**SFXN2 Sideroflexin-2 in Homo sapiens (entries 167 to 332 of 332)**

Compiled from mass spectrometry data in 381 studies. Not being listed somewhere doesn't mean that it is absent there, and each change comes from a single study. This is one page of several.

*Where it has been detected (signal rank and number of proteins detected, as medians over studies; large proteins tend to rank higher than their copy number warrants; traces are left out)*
- AML cells | rank 4300 of 6600 (1 study)
- liver endothelial cells | rank 4900 of 8400 (1 study)
- LS174T cells | rank 4100 of 6000 (1 study)
- JJN-3 cells | rank 4900 of 8400 (1 study)
- OVCAR-8 cells | rank 4400 of 6600 (1 study)
- D283 Med cells | rank 5300 of 9600 (1 study)
- KG-1 cells | rank 4200 of 6000 (1 study)
- THP-1 cells | rank 4300 of 6300 (4 studies, 3600 to 4500)
- GP2d cells | rank 4300 of 6200 (1 study)
- pancreatic islets | rank 4500 of 6900 (1 study)
- pancreatic cancer cells | rank 4300 of 6300 (1 study)
- NCI-H1568 cells | rank 4600 of 7200 (1 study)
- TT cells | rank 4900 of 8100 (1 study)
- kidney tubular epithelial cells | rank 5300 of 9200 (1 study)
- cholangiocytes | rank 4700 of 7500 (1 study)
- SK-N-BE(2) cells | rank 4800 of 7600 (1 study)
- cultured breast cell line | rank 4600 of 6900 (1 study)
- LS1034 cells | rank 4900 of 7900 (1 study)
- articular chondrocytes | rank 4700 of 7200 (1 study)
- HMy2.C1R cells | rank 4900 of 7700 (1 study)
- kidney endothelial cells | rank 5100 of 8500 (1 study)
- CD34+ hematopoietic stem/progenitor cells | rank 4700 of 7000 (1 study)
- MDA-MB-468 cells | rank 5900 of 11000 (1 study)
- HUVEC | rank 5200 of 8500 (1 study)
- SW620 cells | rank 4700 of 6800 (3 studies, 4500 to 5200)
- THP-1 macrophages (Homo sapiens with Vaccinia virus) | rank 4900 of 7200 (1 study)
- SU.86.86 cells | rank 5100 of 7900 (1 study)
- microglia | rank 4900 of 7200 (1 study)
- liver sinusoidal endothelial cells | rank 4800 of 6800 (1 study)
- lung endothelial cells | rank 5400 of 8500 (1 study)
- breast | rank 5000 of 7300 (1 study)
- aortic endothelial cells | rank 5400 of 8600 (1 study)
- 1321N1 cells | rank 6200 of 11000 (1 study)
- A2780 cells | rank 5100 of 7300 (1 study)
- NALM-6 cells | rank 5400 of 8100 (1 study)
- LM2 cells | rank 5100 of 7400 (1 study)
- COR-L24 cells | rank 5500 of 8500 (1 study)
- embryoid bodies | rank 5700 of 9000 (1 study)
- MIA PaCa-2 cells | rank 5600 of 8600 (1 study)
- SK-MEL-28 cells | rank 6300 of 11000 (1 study)
- brain endothelial cells | rank 5600 of 8500 (1 study)
- NCI-H929 cells | rank 5600 of 8500 (1 study)
- cardiac endothelial cells | rank 5600 of 8400 (1 study)
- Jurkat cells | rank 5600 of 8300 (2 studies, 5300 to 6000)
- PC-3 cells | rank 5800 of 9000 (1 study)
- SW480 cells | rank 5600 of 8200 (2 studies, 5500 to 5700)
- induced neurons | rank 5500 of 8000 (2 studies, 4300 to 6800)
- cultured cancer cells | rank 5700 of 8300 (1 study)
- blood outgrowth endothelial cells | rank 5800 of 8300 (1 study)
- KYSE-270 cells | rank 5800 of 8300 (1 study)
- PANC-1 cells | rank 5800 of 8400 (1 study)

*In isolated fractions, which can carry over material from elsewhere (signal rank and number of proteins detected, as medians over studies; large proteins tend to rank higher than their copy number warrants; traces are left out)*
- kidney tubulointerstitium, cellular fraction | rank 270 of 2000 (1 study)
- glomerulus, cellular fraction | rank 370 of 2300 (1 study)
- HEK293T cells, mitochondria | rank 610 of 2700 (2 studies, 510 to 710)
- T47D cells, mitochondria | rank 550 of 2100 (1 study)
- MM.1S cells, cell surface | rank 820 of 2900 (1 study)
- K562 cells, mitochondria | rank 860 of 3100 (1 study)
- HEK293 cells, mitochondria | rank 1500 of 7000 (2 studies, 1000 to 2000)
- liver, microsomes | rank 1100 of 3800 (1 study)
- IMR-5 cells, plasma membrane | rank 1200 of 4500 (1 study)

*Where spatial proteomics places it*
- mitochondrion | NCI-H1568 cells, NCI-H1975 cells, NCI-H2009 cells, NCI-H727 cells, Flp-In 293 cells, U2OS cells, HEK293 cells, THP-1 cells, iNeurons
- mitochondrial membrane | HCC827 cells, MCF7 cells, U251 cells

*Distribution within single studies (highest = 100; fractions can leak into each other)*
- biliary tract cancer cell lines 100, prostate cancer cell lines 88, ovary cancer cell lines 66, large intestine cancer cell lines 64, down to thyroid cancer cells 19
- MCF7 cells 100, SK-BR-3 cells 50, LCC2 cells 34, HCC70 cells 27, down to HCC1187 cells 17
- T47D cells 100, MCF7 cells 63, HCC1419 cells 40, CAL-51 cells 31, down to SUM149PT cells 14
- HCC2157 cells 100, SUM185PE cells 83, MDA-MB-231 cells 66, MDA-MB-453 cells 61, down to BT-549 cells 40
- hepatocytes 100, Kupffer cells 27, liver sinusoidal endothelial cells 3, hepatic stellate cells 2
- RS4;11 cells cell surface 100, EBV B lymphoblastoid cells cell surface 91, BEL-1 cells cell surface 89, KOPN-8 cells cell surface 60, down to BV-173 cells cell surface 41
- MHH-CALL-2 cells 100, MHH-CALL-4 cells 97, KARPAS-45 cells 97, 380 cells 92, down to P12-ICHIKAWA cells 29
- induced pluripotent stem cells 100, iPSC-derived endothelial cells 47, HUVEC 15
- HepG2 cells 100, HuH-6 cells 90, PLC/PRF/5 cells 84, SNU-182 cells 72, down to HLF cells 9
- MCF7 cells 100, SK-MEL-2 cells 29, K562 cells 22, Jurkat cells 21, down to A431 cells 9
- K562 cells 100, MOLM-16 cells 68, NOMO-1 cells 32
- fractions of MDA-MB-231 cells: blebbisomes 100, motile vesicles 85, large extracellular vesicles 36, small extracellular vesicles 1

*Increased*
- TNFa-mix vs untreated, in human Caco-2 cells: 2.4x (n=6)
- YRDC knockdown vs control knockdown, both in high threonine medium, in human GSC456 glioblastoma stem cells: 1.4x (n=4)
- TM9SF2 knockdown vs non-targeting shRNA control, in human H460 lung cancer cells: 2x (n=3)
- MFN2-FLAG re-expression vs MFN2 knockout, in human HEK293 cells: 1.6x (n=5)
- NDUFB10 knockout vs wild type, in human HEK293T cells: 1.7x (n=3)
- ATP5PD knockout vs wild type, in human HEK293T cells: 1.5x (n=3)
- MERS-CoV infection (24 h) vs mock, in human Huh7 hepatoma cells: 1.4x (n=3)
- day 4 vs day 0 of neuronal differentiation, in H9 human embryonic stem cells differentiating into induced neurons by NGN2 induction: 1.6x (n=2)
- day 6 vs day 0 of neuronal differentiation, in H9 human embryonic stem cells differentiating into induced neurons by NGN2 induction: 1.4x (n=2)
- ATG12 knockout vs wild type, in day-12 induced neurons derived from human H9 embryonic stem cells: 1.5x (n=3)
- Torin vs untreated, in quintuple ER-phagy receptor knockout, in day-12 induced neurons derived from human H9 embryonic stem cells: 1.3x (n=3)
- iPSC 201B7 vs parental dermal fibroblasts, in human induced pluripotent stem cells 201B7 vs human dermal fibroblasts HDF1388 in culture: quantified only in iPSC (n=3)
- day 17 of differentiation vs day 0, in human induced pluripotent stem cells differentiated into keratinocytes in culture: 1.5x (n=5)
- day 5 vs day 3 of doxycycline-induced NGN3 differentiation, in human NGN3-inducible iPSC-derived neurons (NGN3m line) differentiated in culture: quantified only in Day 5 (n=3)
- day 13 of differentiation vs day 0 iPSCs, in human Ff-I01 iPSCs differentiated into hepatocyte-like cells in 2D culture: 1.7x (n=3)
- day 17 of differentiation vs day 0 iPSCs, in human Ff-I01 iPSCs differentiated into hepatocyte-like cells in 2D culture: 2.6x (n=2)
- day 21 of differentiation vs day 0 iPSCs, in human Ff-I01 iPSCs differentiated into hepatocyte-like cells in 2D culture: 1.9x (n=3)
- chronic BRAF-inhibitor resistant vs parental, both DMSO-treated, in human K029A melanoma cells: 1.6x (n=3)
- hepatocellular carcinoma vs intrahepatic cholangiocarcinoma on normal liver, in fresh-frozen tumour tissue from patients with liver or bile duct cancers: 2.5x (n=6)
- LNCaP prostate cancer cells vs benign RWPE-1 cells, both in MEM, in human LNCaP prostate cancer cells vs human RWPE-1 benign prostate epithelial cells: 3x (n=3)
- compound T (48 h) vs DMSO, in human LNCaP cells: 1.7x (n=3)
- STARD7 shRNA knockdown vs control shRNA, in human MCF7 breast cancer cells: 1.8x (n=3)
- 10 µM TBBPA vs DMSO (4 days), in in vitro differentiated human SGBS adipocytes: 1.6x (n=4)
- 10 µM TCBPA vs DMSO (4 days), in in vitro differentiated human SGBS adipocytes: 1.5x (n=4)
- 10 µM TBBPA vs DMSO (8 days), in in vitro differentiated human SGBS adipocytes: 2x (n=4)
- 10 µM TCBPA vs DMSO (8 days), in in vitro differentiated human SGBS adipocytes: 1.6x (n=4)
- CDS2 knockout vs control sgRNA, in human SK-MEL-2 melanoma cells: 1.6x (n=4)
- chronic vs acute stimulation at day 8, in in vitro stimulated primary human T cells: 1.5x (n=3)
- DON vs untreated, in human U1 promonocytic cells latently infected with HIV-1: 1.3x (n=3)
- DON plus prostratin vs untreated, in human U1 promonocytic cells latently infected with HIV-1: 1.4x (n=3)

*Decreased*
- TGS1 knockdown vs control shRNA, in human acute myeloid leukaemia cells: 2.8x (n=3)
- colorectal cancer vs adenoma, in colorectal carcinoma tissue vs colorectal adenoma tissue: 1.6x (n=30)
- SDHA knockout vs control, in human HEK293 cells: 1.7x (n=3)
- chronic heat stress 39 °C for 1 day vs 37 °C, wild type, in human HEK293T cells: 1.5x (n=3)
- chronic heat stress 39 °C for 4 days vs 37 °C, wild type, in human HEK293T cells: 1.6x (n=3)
- chronic heat stress 39 °C for 4 days vs 37 °C, Hsp90α knockout, in human HEK293T cells: 1.6x (n=3)
- chronic heat stress 39 °C for 4 days vs 37 °C, Hsp90β knockout, in human HEK293T cells: 1.5x (n=3)
- 25 µM mitragynine (24 h) vs DMSO vehicle, in human HT-29 colorectal adenocarcinoma cells: 3.9x (n=5)
- Ngn2-induced neurons (18 days) vs hiPSCs, in human hiPSC-derived Ngn2-induced neurons vs human hiPSCs: 3.8x (n=2)
- day 12 vs day 0 of neuronal differentiation, in H9 human embryonic stem cells differentiating into induced neurons by NGN2 induction: 1.5x (n=2)
- iPSC-derived endothelial cells (day 21) vs undifferentiated iPSCs, in human iPSC-derived endothelial cells vs human induced pluripotent stem cells: 2x (n=3)
- day 10 of neuronal differentiation vs undifferentiated iPSCs, in human KOLF2.1J iPSCs differentiated into neurons in culture: 2.2x (n=5)
- day 21 of neuronal differentiation vs undifferentiated iPSCs, in human KOLF2.1J iPSCs differentiated into neurons in culture: 4.1x (n=5)
- day 3 vs day 0 of doxycycline-induced NGN3 differentiation, in human NGN3-inducible iPSC-derived neurons (NGN3m line) differentiated in culture: quantified only in Day 0 (n=3)
- apical-out suspension culture vs Matrigel culture, both in differentiation medium for 6 days, in human jejunal enteroids derived from adult stem cells: 1.6x (n=4)
- chromophobe renal cell carcinoma tumour vs adjacent healthy kidney tissue, in adjacent non-tumour kidney tissue from patients with chromophobe renal cell carcinoma: 29x (n=10)
- day 34 vs day 22 of differentiation, in kidney organoids differentiated from human induced pluripotent stem cells: 8.7x (n=3)
- hepatocellular carcinoma tumor vs adjacent non-tumor tissue, in liver tissue from patients with hepatocellular carcinoma: 2x (n=124)
- severe alcohol-related hepatitis vs healthy liver, in RIPA-soluble protein fraction of human liver tissue: 3.2x (n=11)
- long-term estrogen-deprived (LTED) vs parental, both serum-starved and unstimulated, in human MCF7 breast cancer cells: 1.6x (n=3)
- palbociclib (7 days) vs DMSO, in serum-containing medium, in human MDA-MB-231 breast cancer cells: 1.4x (n=2)
- acinar cell carcinoma vs normal, in formalin-fixed paraffin-embedded pancreas tissue from people: 1.7x (n=9)
- pancreatic ductal adenocarcinoma vs normal, in formalin-fixed paraffin-embedded pancreas tissue from people: 1.7x (n=9)
- PC3 prostate cancer cells vs benign RWPE-1 cells, both in MEM, in human PC3 prostate cancer cells vs human RWPE-1 benign prostate epithelial cells: 2.7x (n=3)
- JNJ-64619178 plus indisulam (96 h) vs DMSO, in human PSN1 pancreatic cancer cells: 2.6x (n=8)
- STAU1 knockdown vs control, in human RD embryonal rhabdomyosarcoma cells: 1.7x (n=3)
- day 8 vs day 0 of neuronal induction, 2D culture, in human ReNcell neural stem cells differentiated into neurons: 1.5x (n=2)
- day 18 vs day 0 of neuronal induction, 2D culture, in human ReNcell neural stem cells differentiated into neurons: 1.8x (n=2)
- differentiated vs undifferentiated, wild type, in human SH-SY5Y neuroblastoma cells: 2.2x (n=3)

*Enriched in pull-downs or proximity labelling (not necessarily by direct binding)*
- FLAG-SPSB1 pull-down vs empty vector pull-down, in anti-FLAG pull-downs from human 293FT cells: quantified only in SPSB1 bait (n=4)
- RP11-433J24.5 microprotein pull-down vs FLAG control, in anti-FLAG pull-downs from human cells expressing FLAG-tagged constructs: quantified only in RP11-433J24.5 bait (n=3)
- BirA*-GR pull-down vs BirA* alone, both with dexamethasone, in BioID streptavidin pull-downs of BirA*-GR from human Flp-In T-REx 293 cells vs streptavidin pull-downs of BirA* control from human Flp-In T-REx 293 cells: 4.5x (n=2)
- wild-type envelope pull-down vs control pull-down, in anti-FLAG pull-downs from human HaCaT keratinocytes expressing FLAG-tagged dengue virus envelope protein: 5.7x (n=3)
- E273T envelope pull-down vs control pull-down, in anti-FLAG pull-downs from human HaCaT keratinocytes expressing FLAG-tagged dengue virus envelope protein: 7x (n=3)
- GFP-METTL9 pull-down vs GFP alone, in GFP-Trap pull-downs from human HEK-293 T-REx Flp-In cells: quantified only in GFP-METTL9 (n=3)
- SH-SZT2 pull-down (starved) vs SH-GFP pull-down, in anti-Strep pull-downs from human HEK293 Flp-In T-REx cells inducibly expressing SH-tagged bait: 6.6x (n=6)
- wild-type GCase pull-down vs empty vector control, in anti-FLAG pull-downs from human Flp-In T-REx HEK293 cells inducibly expressing V5-FLAG-tagged GCase or empty vector: 13x (n=2)
- E326K GCase pull-down vs empty vector control, in anti-FLAG pull-downs from human Flp-In T-REx HEK293 cells inducibly expressing V5-FLAG-tagged GCase or empty vector: 11x (n=2)
- L444P GCase pull-down vs empty vector control, in anti-FLAG pull-downs from human Flp-In T-REx HEK293 cells inducibly expressing V5-FLAG-tagged GCase or empty vector: 11x (n=2)
- FLAG-SFXN4 pull-down vs control pull-down, in anti-FLAG pull-downs from human HEK293 cells: quantified only in FLAG-SFXN4 (n=3)
- GFP-Scribble pull-down vs GFP alone, in anti-GFP pull-downs from human HEK293 cells transfected with GFP or GFP-Scribble: quantified only in GFP-Scribble (n=3)
- GTPBP5::FLAG pull-down vs control HEK293T FLAG pull-down, in anti-FLAG pull-downs from mitochondria of human HEK293T Flp-In T-REx cells: quantified only in GTPBP5::FLAG bait (n=2)
- Af1521 beads vs empty beads, with wild-type PARP14 expressed, in Af1521 macrodomain pull-downs from human HEK293T cells expressing YFP-PARP14 vs empty control-bead pull-downs from human HEK293T cells expressing YFP-PARP14: quantified only in WT Af1521 (n=5, technical repeats)
- TOMM22-FLAG pull-down vs empty vector pull-down, in anti-FLAG pull-downs from mitochondria of human HEK293T cells: 2.5x (n=4)
- AFG3L2-His pull-down vs cells without His-tagged bait, in anti-His pull-downs from human HEK293T Flp-In T-REx cells after DSP cross-linking and digitonin lysis: 10x (n=4)
- AFG3L2 E408Q-His pull-down vs cells without His-tagged bait, in anti-His pull-downs from human HEK293T Flp-In T-REx cells after DSP cross-linking and digitonin lysis: 7.5x (n=4)
- wild-type envelope pull-down vs control pull-down, in anti-FLAG pull-downs from human Huh7 cells expressing FLAG-tagged dengue virus envelope protein: 8.4x (n=3)
- HSP27 immunoprecipitation vs beads-only control, in anti-HSP27 immunoprecipitations from human LNCaP prostate cancer cells: 2.2x (n=3)
- HA-FLAG-CCNF pull-down vs HA-FLAG-TBC1D7 pull-down, in anti-HA pull-downs from human SH-SY5Y cells stably expressing HA-FLAG-tagged proteins: quantified only in CCNF bait (n=3)
- YFP-PML pull-down vs wild-type control pull-down, both untreated, in anti-GFP nanobody pull-downs from nuclear extracts of human U2OS cells: quantified only in YFP-PML untreated (n=4)
- YFP-PML pull-down vs wild-type control pull-down, both treated with 1 uM arsenic for 2 h, in anti-GFP nanobody pull-downs from nuclear extracts of human U2OS cells: quantified only in YFP-PML arsenic (n=4)

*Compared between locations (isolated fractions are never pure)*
- membrane/organelle fraction vs cytosol, resting cells, in Homo sapiens CD4+ T cells: 2.9x higher (n=3)
- FOXJ1-positive vs FOXJ1-negative epithelium, in laser-microdissected epithelial cells from human fallopian tube lesions and high-grade serous carcinoma: 1.5x lower (n=25)
- hepatic stellate cells vs hepatocytes, in Homo sapiens: 59x lower (n=3)
- HepG2 cells vs PH5CH hepatocytes, in Homo sapiens: 8x higher (n=3)
- HUVECs vs iPSCs, in Homo sapiens: 6.7x lower (n=3)
- KURAMOCHI vs NIHOVCAR3 cells, in Homo sapiens: 2.3x higher (n=6)
- KURAMOCHI vs CAOV3 cells, in Homo sapiens: 4.6x higher (n=6)
- liver sinusoidal endothelial cells vs hepatocytes, in Homo sapiens: 32x lower (n=3)
- MoVes vs small EVs, in extracellular vesicles from human MDA-MB-231 breast cancer cells: 69x higher (n=3)
- ductal organoids vs exocrine tissue, in Homo sapiens: 4.1x lower (n=2)
- islets vs exocrine tissue, non-pregnant, in Homo sapiens: 2.8x lower (n=6)